Whole-cell proteome of Saccharomyces cerevisiae from a human SPOP expression study (rows 1–270 of 3243)

Baker's yeast cells were lysed whole and their proteins measured by isobaric-tag mass spectrometry. The study uses yeast as a readout for human SPOP, a substrate adaptor for a cullin-3 ubiquitin ligase that is mutated in prostate and endometrial cancers, because overexpressing SPOP in yeast stops their growth. Control and SPOP-related samples are combined here to give an overall picture of the yeast proteome.

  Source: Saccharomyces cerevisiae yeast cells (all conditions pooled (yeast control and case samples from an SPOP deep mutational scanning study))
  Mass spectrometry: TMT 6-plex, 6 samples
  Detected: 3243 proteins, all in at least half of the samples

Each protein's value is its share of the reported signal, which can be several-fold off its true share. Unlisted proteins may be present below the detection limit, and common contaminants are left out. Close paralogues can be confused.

| gene | protein name | share (ppm) |
| --- | --- | --- |
| ENO2 | Enolase 2 | 19000 |
| TDH3 | Glyceraldehyde-3-phosphate dehydrogenase 3 | 19000 |
| SSA1 | Heat shock protein SSA1 | 11000 |
| PGK1 | Phosphoglycerate kinase | 10000 |
| CDC19 | Pyruvate kinase 1 | 10000 |
| TEF1 | Elongation factor 1-alpha | 9600 |
| ADH1 | Alcohol dehydrogenase 1 | 9600 |
| HSP82 | ATP-dependent molecular chaperone HSP82 | 9500 |
| SSB2 | Ribosome-associated molecular chaperone SSB2 | 8200 |
| EFT1 | Elongation factor 2 | 8200 |
| YEF3 | Elongation factor 3A | 7000 |
| URA2 | Multifunctional protein URA2 | 6900 |
| FAS2 | Fatty acid synthase subunit alpha | 5900 |
| PDC1 | Pyruvate decarboxylase isozyme 1 | 5700 |
| HSP104 | Heat shock protein 104 | 5500 |
| FAS1 | Fatty acid synthase subunit beta | 5400 |
| GPM1 | Phosphoglycerate mutase 1 | 5300 |
| ACT1 | Actin | 5300 |
| VMA1 | V-type proton ATPase catalytic subunit A | 4800 |
| TIF1 | ATP-dependent RNA helicase eIF4A | 4500 |
| RPS3 | Small ribosomal subunit protein uS3 | 4200 |
| HSP60 | Heat shock protein 60, mitochondrial | 4200 |
| MET6 | 5-methyltetrahydropteroyltriglutamate--homocysteine methyltransferase | 4200 |
| SSE1 | Heat shock protein homolog SSE1 | 4100 |
| ACC1 | Acetyl-CoA carboxylase | 4100 |
| RPP0 | Large ribosomal subunit protein uL10 | 4100 |
| RPS1A | Small ribosomal subunit protein eS1A | 4000 |
| SSC1 | Import motor subunit, mitochondrial | 3800 |
| PMA1 | Plasma membrane ATPase 1 | 3800 |
| RPL8A | Large ribosomal subunit protein eL8A | 3800 |
| HXK2 | Hexokinase-2 | 3700 |
| PFK1 | ATP-dependent 6-phosphofructokinase subunit alpha | 3700 |
| TAL1 | Transaldolase | 3700 |
| ALD6 | Magnesium-activated aldehyde dehydrogenase, cytosolic | 3700 |
| TDH1 | Glyceraldehyde-3-phosphate dehydrogenase 1 | 3500 |
| KAR2 | Endoplasmic reticulum chaperone BiP | 3500 |
| RPL3 | Large ribosomal subunit protein uL3 | 3400 |
| LYS9 | Saccharopine dehydrogenase [NADP(+), L-glutamate-forming] | 3400 |
| PGI1 | Glucose-6-phosphate isomerase | 3300 |
| ASC1 | Small ribosomal subunit protein RACK1 | 3200 |
| RPL20A | Large ribosomal subunit protein eL20A | 3100 |
| RPS4B | Small ribosomal subunit protein eS4B | 3100 |
| RPL4A | Large ribosomal subunit protein uL4A | 3100 |
| DPS1 | Aspartate--tRNA ligase, cytoplasmic | 3100 |
| RPS7B | Small ribosomal subunit protein eS7B | 3100 |
| RPS6B | Small ribosomal subunit protein eS6B | 3000 |
| GND1 | 6-phosphogluconate dehydrogenase, decarboxylating 1 | 3000 |
| RPL7A | Large ribosomal subunit protein uL30A | 2900 |
| RPL16B | Large ribosomal subunit protein uL13B | 2800 |
| CDC60 | Leucine--tRNA ligase, cytoplasmic | 2700 |
| RPL5 | Large ribosomal subunit protein uL18 | 2700 |
| RPS9B | Small ribosomal subunit protein uS4B | 2700 |
| RPL10 | Large ribosomal subunit protein uL16 | 2700 |
| RNR2 | Ribonucleoside-diphosphate reductase small chain 1 | 2700 |
| PFK2 | ATP-dependent 6-phosphofructokinase subunit beta | 2600 |
| VMA2 | V-type proton ATPase subunit B | 2600 |
| TPI1 | Triosephosphate isomerase | 2600 |
| CDC48 | Cell division control protein 48 | 2600 |
| GRS1 | Glycine--tRNA ligase 1, mitochondrial | 2600 |
| FBA1 | Fructose-bisphosphate aldolase | 2500 |
| RPS15 | Small ribosomal subunit protein uS19 | 2500 |
| RPL6A | Large ribosomal subunit protein eL6A | 2500 |
| RNR4 | Ribonucleoside-diphosphate reductase small chain 2 | 2500 |
| LYS21 | Homocitrate synthase, mitochondrial | 2500 |
| BFR1 | Nuclear segregation protein BFR1 | 2400 |
| GUS1 | Glutamate--tRNA ligase, cytoplasmic | 2400 |
| STM1 | Suppressor protein STM1 | 2400 |
| RPS8B | Small ribosomal subunit protein eS8B | 2300 |
| RPS31 | Ubiquitin-ribosomal protein eS31 fusion protein | 2300 |
| RPL25 | Large ribosomal subunit protein uL23 | 2300 |
| OLA1 | Obg-like ATPase 1 | 2300 |
| SHM2 | Serine hydroxymethyltransferase, cytosolic | 2300 |
| SCP160 | Protein SCP160 | 2300 |
| ILS1 | Isoleucine--tRNA ligase, cytoplasmic | 2300 |
| LEU1 | 3-isopropylmalate dehydratase | 2300 |
| GCN1 | eIF-2-alpha kinase activator GCN1 | 2200 |
| RPL12A | Large ribosomal subunit protein uL11A | 2200 |
| RPL2A | Large ribosomal subunit protein uL2A | 2200 |
| TKL1 | Transketolase 1 | 2200 |
| HOM6 | Homoserine dehydrogenase | 2200 |
| RPL35A | Large ribosomal subunit protein uL29A | 2200 |
| ALA1 | Alanine--tRNA ligase, mitochondrial | 2200 |
| RPS5 | Small ribosomal subunit protein uS7 | 2200 |
| RPL11A | Large ribosomal subunit protein uL5A | 2100 |
| RPL9A | Large ribosomal subunit protein uL6A | 2100 |
| KRS1 | Lysine--tRNA ligase, cytoplasmic | 2100 |
| RPS18B | Small ribosomal subunit protein uS13B | 2100 |
| VAS1 | Valine--tRNA ligase, mitochondrial | 2100 |
| RPL19A | Large ribosomal subunit protein eL19A | 2100 |
| RPL24B | Large ribosomal subunit protein eL24B | 2100 |
| ASN1 | Asparagine synthetase [glutamine-hydrolyzing] 1 | 2100 |
| ACO1 | Aconitate hydratase, mitochondrial | 2100 |
| RPS24A | Small ribosomal subunit protein eS24A | 2100 |
| ILV5 | Ketol-acid reductoisomerase, mitochondrial | 2000 |
| LYS12 | Homoisocitrate dehydrogenase, mitochondrial | 2000 |
| RPS20 | Small ribosomal subunit protein uS10 | 2000 |
| CYS4 | Cystathionine beta-synthase | 2000 |
| RPG1 | Eukaryotic translation initiation factor 3 subunit A | 2000 |
| THR4 | Threonine synthase | 1900 |
| PAB1 | Polyadenylate-binding protein, cytoplasmic and nuclear | 1900 |
| IPP1 | Inorganic pyrophosphatase | 1900 |
| ZUO1 | Zuotin | 1900 |
| RPL13B | Large ribosomal subunit protein eL13B | 1900 |
| RPL26B | Large ribosomal subunit protein uL24B | 1900 |
| PSA1 | Mannose-1-phosphate guanyltransferase | 1800 |
| LYS2 | L-2-aminoadipate reductase | 1800 |
| SSA2 | Heat shock protein SSA2 | 1800 |
| RPS16A | Small ribosomal subunit protein uS9A | 1800 |
| RPS14B | Small ribosomal subunit protein uS11B | 1800 |
| ENO1 | Enolase 1 | 1800 |
| YDR341C | Arginine--tRNA ligase, cytoplasmic | 1800 |
| SES1 | Serine--tRNA ligase, cytoplasmic | 1800 |
| RPL30 | Large ribosomal subunit protein eL30 | 1800 |
| ERG13 | Hydroxymethylglutaryl-CoA synthase | 1800 |
| ZEO1 | Protein ZEO1 | 1700 |
| SAH1 | Adenosylhomocysteinase | 1700 |
| RPL14B | Large ribosomal subunit protein eL14B | 1700 |
| YHR020W | Putative proline--tRNA ligase YHR020W | 1700 |
| PYC2 | Pyruvate carboxylase 2 | 1700 |
| CAM1 | Elongation factor 1-gamma 1 | 1700 |
| SAM2 | S-adenosylmethionine synthase 2 | 1600 |
| STI1 | Heat shock protein STI1 | 1600 |
| RPL34A | Large ribosomal subunit protein eL34A | 1600 |
| ARO1 | Pentafunctional AROM polypeptide | 1600 |
| RPL36B | Large ribosomal subunit protein eL36B | 1600 |
| VMA4 | V-type proton ATPase subunit E | 1600 |
| SUP35 | Eukaryotic peptide chain release factor GTP-binding subunit | 1600 |
| FUN12 | Eukaryotic translation initiation factor 5B | 1600 |
| THS1 | Threonine--tRNA ligase, cytoplasmic | 1600 |
| CPA2 | Carbamoyl phosphate synthase arginine-specific large chain | 1600 |
| PIL1 | Sphingolipid long chain base-responsive protein PIL1 | 1500 |
| RPL18A | Large ribosomal subunit protein eL18A | 1500 |
| CYS3 | Cystathionine gamma-lyase | 1500 |
| GLT1 | Glutamate synthase [NADH] | 1500 |
| HTB1 | Histone H2B.1 | 1500 |
| RPL27A | Large ribosomal subunit protein eL27A | 1500 |
| CLU1 | Clustered mitochondria protein 1 | 1500 |
| ARC1 | tRNA-aminoacylation cofactor ARC1 | 1500 |
| RPL32 | Large ribosomal subunit protein eL32 | 1500 |
| ARO4 | Phospho-2-dehydro-3-deoxyheptonate aldolase, tyrosine-inhibited | 1500 |
| RPL17B | Large ribosomal subunit protein uL22B | 1500 |
| TEF4 | Elongation factor 1-gamma 2 | 1400 |
| GLK1 | Glucokinase-1 | 1400 |
| RPS11B | Small ribosomal subunit protein uS17B | 1400 |
| HSC82 | ATP-dependent molecular chaperone HSC82 | 1400 |
| LEU4 | 2-isopropylmalate synthase | 1400 |
| CPR1 | Peptidyl-prolyl cis-trans isomerase | 1400 |
| RPN2 | 26S proteasome regulatory subunit RPN2 | 1400 |
| GLN4 | Glutamine--tRNA ligase | 1400 |
| UBA1 | Ubiquitin-activating enzyme E1 1 | 1400 |
| TSA1 | Peroxiredoxin TSA1 | 1300 |
| HTS1 | Histidine--tRNA ligase, mitochondrial | 1300 |
| SSZ1 | Ribosome-associated complex subunit SSZ1 | 1300 |
| RPL28 | Large ribosomal subunit protein uL15 | 1300 |
| DED81 | Asparagine--tRNA ligase, cytoplasmic | 1300 |
| ADK1 | Adenylate kinase | 1300 |
| GUA1 | GMP synthase [glutamine-hydrolyzing] | 1300 |
| RPS28B | Small ribosomal subunit protein eS28B | 1300 |
| ILV3 | Dihydroxy-acid dehydratase, mitochondrial | 1300 |
| RPO21 | DNA-directed RNA polymerase II subunit RPB1 | 1300 |
| MDN1 | Midasin | 1300 |
| TMA19 | Translationally-controlled tumor protein homolog | 1300 |
| RPS19A | Small ribosomal subunit protein eS19A | 1300 |
| ERG6 | Sterol 24-C-methyltransferase ERG6 | 1300 |
| RPS17A | Small ribosomal subunit protein eS17A | 1300 |
| TRP5 | Tryptophan synthase | 1300 |
| RPL15A | Large ribosomal subunit protein eL15A | 1300 |
| TY1B-PR1 | Transposon Ty1-PR1 Gag-Pol polyprotein | 1300 |
| SAC6 | Fimbrin | 1300 |
| ILV2 | Acetolactate synthase catalytic subunit, mitochondrial | 1300 |
| GLN1 | Glutamine synthetase | 1300 |
| HIS4 | Histidine biosynthesis trifunctional protein | 1300 |
| RPL21A | Large ribosomal subunit protein eL21A | 1300 |
| RRP5 | rRNA biogenesis protein RRP5 | 1300 |
| ADE3 | C-1-tetrahydrofolate synthase, cytoplasmic | 1300 |
| CHC1 | Clathrin heavy chain | 1300 |
| ACS2 | Acetyl-coenzyme A synthetase 2 | 1300 |
| VPS1 | Vacuolar protein sorting-associated protein 1 | 1300 |
| MES1 | Methionine--tRNA ligase, cytoplasmic | 1200 |
| RPS13 | Small ribosomal subunit protein uS15 | 1200 |
| HSP78 | Heat shock protein 78, mitochondrial | 1200 |
| XRN1 | 5'-3' exoribonuclease 1 | 1200 |
| RPS2 | Small ribosomal subunit protein uS5 | 1200 |
| ADE12 | Adenylosuccinate synthetase | 1200 |
| IDP1 | Isocitrate dehydrogenase [NADP], mitochondrial | 1200 |
| OYE2 | NADPH dehydrogenase 2 | 1200 |
| MET17 | Homocysteine/cysteine synthase | 1200 |
| DAK1 | Dihydroxyacetone kinase 1 | 1200 |
| POR1 | Non-selective voltage-gated ion channel 1 | 1200 |
| ADE57 | Bifunctional purine biosynthetic protein ADE5,7 | 1200 |
| RPL1A | Large ribosomal subunit protein uL1A | 1200 |
| DUG1 | Cys-Gly metallodipeptidase DUG1 | 1200 |
| UGP1 | UTP--glucose-1-phosphate uridylyltransferase | 1200 |
| HOM2 | Aspartate-semialdehyde dehydrogenase | 1200 |
| ERG11 | Lanosterol 14-alpha demethylase CYP51 | 1200 |
| APE2 | Aminopeptidase 2, mitochondrial | 1200 |
| HXK1 | Hexokinase-1 | 1200 |
| RPS26A | Small ribosomal subunit protein eS26A | 1200 |
| ATP1 | ATP synthase subunit alpha, mitochondrial | 1100 |
| RPN5 | 26S proteasome regulatory subunit RPN5 | 1100 |
| KAP123 | Importin subunit beta-4 | 1100 |
| BMH2 | Protein BMH2 | 1100 |
| LAT1 | Dihydrolipoyllysine-residue acetyltransferase component of pyruvate dehydrogenase complex, mitochondrial | 1100 |
| DED1 | ATP-dependent RNA helicase DED1 | 1100 |
| TYS1 | Tyrosine--tRNA ligase, cytoplasmic | 1100 |
| AAP1 | Alanine/arginine aminopeptidase | 1100 |
| LSP1 | Sphingolipid long chain base-responsive protein LSP1 | 1100 |
| NEW1 | [NU+] prion formation protein 1 | 1100 |
| PDI1 | Protein disulfide-isomerase | 1100 |
| SBP1 | Single-stranded nucleic acid-binding protein | 1100 |
| PDA1 | Pyruvate dehydrogenase E1 component subunit alpha, mitochondrial | 1100 |
| GPH1 | Glycogen phosphorylase | 1100 |
| RPL31A | Large ribosomal subunit protein eL31A | 1100 |
| GCD11 | Eukaryotic translation initiation factor 2 subunit gamma | 1100 |
| RPL16A | Large ribosomal subunit protein uL13A | 1100 |
| BAT1 | Branched-chain-amino-acid aminotransferase, mitochondrial | 1100 |
| YPR1 | Aldehyde reductase YPR1 | 1100 |
| GPP1 | Glycerol-1-phosphate phosphohydrolase 1 | 1100 |
| NIP1 | Eukaryotic translation initiation factor 3 subunit C | 1100 |
| DPM1 | Dolichol-phosphate mannosyltransferase | 1100 |
| LYS1 | Saccharopine dehydrogenase [NAD(+), L-lysine-forming] | 1000 |
| RPS22A | Small ribosomal subunit protein uS8A | 1000 |
| ATP2 | ATP synthase subunit beta, mitochondrial | 1000 |
| ERG1 | Squalene epoxidase ERG1 | 1000 |
| SUB2 | ATP-dependent RNA helicase SUB2 | 1000 |
| GDH1 | NADP-specific glutamate dehydrogenase 1 | 1000 |
| TDH2 | Glyceraldehyde-3-phosphate dehydrogenase 2 | 1000 |
| SUP45 | Eukaryotic peptide chain release factor subunit 1 | 1000 |
| NOP56 | Nucleolar protein 56 | 1000 |
| RPL8B | Large ribosomal subunit protein eL8B | 1000 |
| SHM1 | Serine hydroxymethyltransferase, mitochondrial | 1000 |
| RPS23A | Small ribosomal subunit protein uS12A | 1000 |
| RPL38 | Large ribosomal subunit protein eL38 | 1000 |
| FRS2 | Phenylalanine--tRNA ligase alpha subunit | 1000 |
| IMD3 | Inosine-5'-monophosphate dehydrogenase 3 | 990 |
| GFA1 | Glutamine--fructose-6-phosphate aminotransferase [isomerizing] | 990 |
| ARO8 | Aromatic/aminoadipate aminotransferase 1 | 990 |
| MBF1 | Multiprotein-bridging factor 1 | 990 |
| ADE13 | Adenylosuccinate lyase | 970 |
| HEM13 | Oxygen-dependent coproporphyrinogen-III oxidase | 970 |
| RPT6 | 26S proteasome regulatory subunit 8 homolog | 970 |
| NOP58 | Nucleolar protein 58 | 970 |
| DLD3 | D-2-hydroxyglutarate--pyruvate transhydrogenase DLD3 | 960 |
| QCR2 | Cytochrome b-c1 complex subunit 2, mitochondrial | 960 |
| SEC26 | Coatomer subunit beta | 960 |
| NOP1 | rRNA 2'-O-methyltransferase fibrillarin | 960 |
| ARB1 | ABC transporter ATP-binding protein ARB1 | 950 |
| RPL23B | Large ribosomal subunit protein uL14B | 940 |
| RPL33A | Large ribosomal subunit protein eL33A | 930 |
| YHB1 | Flavohemoprotein | 930 |
| RPL6B | Large ribosomal subunit protein eL6B | 930 |
| FRD1 | Fumarate reductase 1 | 920 |
| COP1 | Coatomer subunit alpha | 910 |
| FAA1 | Long-chain-fatty-acid--CoA ligase 1 | 900 |
| ARF1 | ADP-ribosylation factor 1 | 900 |
| CPR6 | Peptidyl-prolyl cis-trans isomerase CPR6 | 900 |
| VTC4 | Vacuolar transporter chaperone complex subunit 4 | 890 |
| RPS1B | Small ribosomal subunit protein eS1B | 890 |
| RPA190 | DNA-directed RNA polymerase I subunit RPA190 | 890 |
| LYS20 | Homocitrate synthase, cytosolic isozyme | 890 |
| PRT1 | Eukaryotic translation initiation factor 3 subunit B | 890 |
| TOM70 | Mitochondrial import receptor subunit TOM70 | 880 |
| RPS7A | Small ribosomal subunit protein eS7A | 880 |
| ERG20 | Farnesyl pyrophosphate synthase | 880 |
| RPB2 | DNA-directed RNA polymerase II subunit RPB2 | 880 |
| CIT1 | Citrate synthase, mitochondrial | 870 |
| CCT4 | T-complex protein 1 subunit delta | 870 |
| ACO2 | Homocitrate dehydratase, mitochondrial | 870 |
| GCN20 | Protein GCN20 | 870 |
| CRM1 | Exportin-1 | 870 |

Glycolytic and fermentative enzymes lead the list (enolase ENO2, GAPDH TDH3, PGK1, pyruvate kinase CDC19, ADH1 and PDC1), alongside HSP70 and HSP90 chaperones, translation elongation factors and many ribosomal proteins, as expected for actively growing, fermenting yeast. Proteins were matched against yeast sequences only, so human SPOP itself would not be reported.